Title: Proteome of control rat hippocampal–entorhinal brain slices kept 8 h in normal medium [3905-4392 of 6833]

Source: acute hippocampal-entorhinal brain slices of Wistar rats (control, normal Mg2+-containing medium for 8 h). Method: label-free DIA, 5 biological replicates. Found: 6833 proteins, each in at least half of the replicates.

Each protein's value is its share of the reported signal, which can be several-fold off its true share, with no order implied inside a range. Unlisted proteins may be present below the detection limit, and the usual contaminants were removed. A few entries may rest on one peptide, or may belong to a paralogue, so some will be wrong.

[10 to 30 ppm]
  A0A0G2JTJ9
  COMM domain-containing 9 (A0A0G2JY40)
  Selenoprotein O (A0A0G2K1N9)
  Lysine-specific histone demethylase (A0A0G2K736)
  RNA helicase (A0A8I5ZL40)
  Uncharacterized protein (A0A8I5ZLI2)
  Transmembrane p24-trafficking protein family member 8 (A0A8I5ZNC2)
  tRNA nucleotidyl transferase 1 (A0A8I5ZPS5)
  Eukaryotic translation initiation factor 1 (A0A8I5ZQ28)
  Uncharacterized protein (A0A8I5ZRQ3)
  Sulfide quinone oxidoreductase (A0A8I5ZT96)
  Mitochondrial ribosomal protein S6 (A0A8I5ZVY2)
  RNA-binding motif protein 25-like 1 (A0A8I5ZWC8)
  ATP-binding cassette, subfamily G (WHITE), member 3 (A0A8I6A0D0)
  Sprouty-related, EVH1 domain-containing 1 (A0A8I6A4X6)
  COMMD1_N domain-containing protein (A0A8I6A5I4)
  Huntingtin-interacting protein K (A0A8I6A9K9)
  Ring finger protein 7 (A0A8I6AAL1)
  Similar to CG3740-PA (A0A8I6ACX1)
  Cell division cycle 16 (A0A8I6AE10)
  Paternally-expressed 10 (A0A8I6AE85)
  Prefoldin subunit 4 (A0A8I6AS97)
  DNA helicase (A0A8I6GIY0)
  Protein-tyrosine-phosphatase (A0A8I6GK94)
  Membrane protein insertase YidC (A0A8I6GKJ7)
  U4/U6 small nuclear ribonucleoprotein Prp31 (A0A8I6GLQ3)
  Aass
  Abca2
  Abhd17a
  Abi3
  Acbd3
  Ache
  Acox3
  Adar
  Adcy2
  Adgra1
  Ag2
  Aga
  Agfg2
  Ago2
  Agps
  Ahdc1
  Aktip
  Als2
  Amacr
  Anapc2
  Ankh
  Ano10
  Anpep
  Ap1s2
  Arhgap33
  Arhgdib
  Arhgef18
  Arih1
  Armc6
  Armcx2
  Armcx3
  Arpin
  Arvcf
  As3mt
  Asphd2
  Atp2a1
  Atpaf1
  Atxn2
  Mitochondrial ribosomal protein S9 (B0BN68)
  Reticulon 4-interacting protein 1 (B2GUZ6)
  Mitochondrial ribosomal protein L20 (B2GV62)
  Babam1
  Baz1b
  Bcam
  Bcas2
  Bgn
  Bltp2
  Bmp2k
  Bmpr2
  Bola1
  Borcs5
  Bpi
  Bpnt2
  Brinp3
  Btf3
  C1ql3
  Alpha II spectrin (C9EH87)
  C9orf72
  Cald1
  Camsap1
  Carmil1
  Castor2
  Cavin3
  Cdc5l
  Cdh9
  Cdk17
  Celsr2
  Chchd7
  Chd4
  Chmp2b
  Chn1
  Cldnd1
  Clip3
  Clpx
  Clybl
  Cmc2
  Cnot10
  Cntn3
  Cntnap4
  Cntnap5c
  Cog2
  Commd3
  Commd4
  Coq8b
  Cox17
  Cpn1
  Cpne2
  Cpox
  Cpsf7
  Crocc2
  Cryab
  Csnk1g1
  Cstf2
  Cstf2t
  Ctbp2
  Ctnna3
  RING-type E3 ubiquitin transferase (D3ZWU9)
  Dap3
  Dcc
  Dcun1d1
  Dcxr
  Ddi2
  Ddx21
  Ddx3y
  Dennd1a
  Derl2
  Desi1
  Dgke
  Dguok
  Dhrs4
  Dhx8
  Dnajc13
  Dnajc16
  Dock10
  Dock11
  Dock5
  Dpcd
  Dpy19l1
  Dtx3
  Dusp12
  Dvl3
  Edf1
  Eef1akmt1
  Eef1akmt2
  Eif1ax
  Eif1b
  Eif2a
  Eif2b1
  Eif5b
  Emc10
  Enpep
  ENSRNOG00000069456
  Eny2
  Epb41
  Eps15
  Eps8
  Ergic2
  Ergic3
  Esyt1
  Extl2
  F3
  Peptidylprolyl isomerase (F7EYK0)
  Tripartite motif-containing 32 (F7F4N6)
  Fam13c
  Fam168a
  Fam3c
  Fbxl20
  Fbxo21
  Fgb
  Fgfr1op2
  Fkbp15
  Fntb
  Frmd4a
  Fundc1
  Fv1
  Gal3st3
  Gale
  Gdpd2
  Gfm2
  Gnb3
  Gng4
  Golga2
  Gopc
  Gpaa1
  Gpc6
  Gpcpd1
  Gpr20
  Gprc5b
  Gramd1b
  Gria4
  Grin2d
  Grip1
  Grk6
  H2ac18
  Hecw2
  Hhatl
  Hip1
  Hmgn3
  Huwe1
  Il1rap
  Impdh1
  Ints1
  Ip6k1
  Iqgap2
  Isca1
  Islr2
  Itgb2
  Itih5
  Jagn1
  Jakmip2
  Josd2
  Jph3
  Kcnc1
  Kcnc3
  Kcnip1
  Kcnk1
  Kidins220
  Lactb2
  Lama5
  Larp4b
  Lgals5
  Lgsn
  Lig3
  Limd2
  Lmbrd1
  Lmbrd2
  Lmf2
  Lpar1
  Lpcat1
  Lpcat4
  Lrfn3
  Lrfn4
  Lrfn5
  Lrrc4c
  Lrrc8c
  Lsm3
  Lss
  Lyn
  Lyrm7
  Lyst
  Lzts1
  Macrod2
  Map4k3
  Mast3
  Mb21d2
  Mcat
  Memo1
  Mest
  Mia3
  Mid1
  Mien1
  Mix23
  Mllt11
  Mlst8
  Mmaa
  Mmgt1
  Mob1a
  Mprip
  Mpv17
  Mpzl1
  Mrpl13
  Mrpl18
  Mrpl19
  Mrpl23
  Mrpl28
  Mrpl37
  Mrpl39
  Mrpl41
  Mrpl43
  Mrpl47
  Mrpl49
  Mrpl54
  Mrpl9
  Mrps22
  Mrps30
  Msmo1
  Mtmr12
  Mtmr6
  Mtr
  Mvp
  Mxra7
  Myl1
  Myl9
  Myo5b
  Naa25
  Nacad
  Napepld
  Nat8f1
  Nckap1l
  Ndufaf1
  Ndufaf2
  Neo1
  Nf2
  Nhlrc2
  Nid1
  Nlrc3
  Nmt2
  Npc2
  Npl
  Npvf
  Nt5c3b
  Ntng2
  Nudt16l1
  Nup62
  Phosphatidylinositol 3-kinase (O55168)
  Osbpl9
  P2rx7
  Pabpc1l2b
  Pacsin3
  Papss1
  Pbrm1
  Pbxip1
  Pcbd1
  Pcdh7
  Pcdhga12
  Pde4b
  Pdzd8
  Pex14
  Pitpnm3
  Pnck
  Ppcdc
  Ppm1g
  Ppp1r12b
  Ppp1r13b
  Pqbp1
  Prr36
  Prrc1
  Psen1
  Psme2
  Ptar1
  Ptcd3
  Protein-tyrosine-phosphatase (Q4JFC6)
  RAD21 cohesin complex component (Q4KLH7)
  UPF0598 protein C8orf82 homolog (Q642A4)
  Uncharacterized protein C5orf34 homolog (Q6AYM1)
  Histone H3.1 (Q6LED0)
  Amino acid transporter (Q6PUA8)
  Nucleoporin SEH1 (Q7TP06)
  Rab11a
  Rab27b
  Rab9a
  Rabac1
  Ralbp1
  Ranbp10
  Ranbp9
  Rasal2
  Rasgrp1
  Rbp1
  Recql5
  Rell2
  Reps1
  Rgs20
  Rgs6
  Rhbdd2
  Rimoc1
  Ripor1
  Rmc1
  Rnf123
  Rnf170
  Rnf31
  Ro60
  Rock1
  Rp2
  Rpa1
  Rragc
  Rrm2b
  Rtn4r
  Rwdd4
  Sart3
  Scn1a
  Scn8a
  Scoc
  Scrg1
  Scrib
  Sdhaf1
  Sec16a
  Sephs1
  Sept9
  Sez6l
  Sf3b6
  Sgpl1
  Shtn1
  Sidt1
  Sigmar1
  Sipa1l3
  Slc11a2
  Slc12a7
  Slc12a9
  Slc16a7
  Slc24a3
  Slc25a14
  Slc25a36
  Slc25a44
  Slc35e4
  Slc35f1
  Slc39a7
  Slc6a4
  Slco1c1
  Slirp
  Smad4
  Smarca4
  Smim26
  Snx7
  Son
  Spart
  Spcs1
  Sphkap
  Spns1
  Spock1
  Spryd7
  Sqstm1
  Stard7
  Stat3
  Stk38l
  Stom
  Strada
  Sts
  Stx17
  Sugp2
  Sult1a1
  Sv2c
  Sympk
  Syngr2
  Synrg
  Tacc1
  Taco1
  Tbc1d23
  Tbk1
  Tenm3
  Tesc
  Tiam1
  Tinagl1
  Tlcd3b
  Tmcc1
  Tmcc2
  Tmed4
  Tmem186
  Tmem19
  Tmem198
  Tmem230
  Tmem263
  Tmem41a
  Tmem94
  Tp53bp1
  Tph2
  Tpm2
  Trappc14
  Trappc8
  Tsc2
  Tsnax
  Tspan3
  Ttc9
  Tusc3
  Tut7
  U2af1
  Ube2h
  Ube2r2
  Ube3b
  Ubr3
  Uqcc4
  Usp25
  Vamp4
  Vav3
  Vcam1
  Vps13a
  Vps41
  Vps8
  Washc2c
  Wdr35
  Wdr82
  Wnk2
  Wwp1
  Xpot
  Ythdf1
  Zbtb8os
  Zdhhc17
  Zdhhc5
  Zg16b
  Zmpste24
  Znf365
  Zranb2
  Zyg11b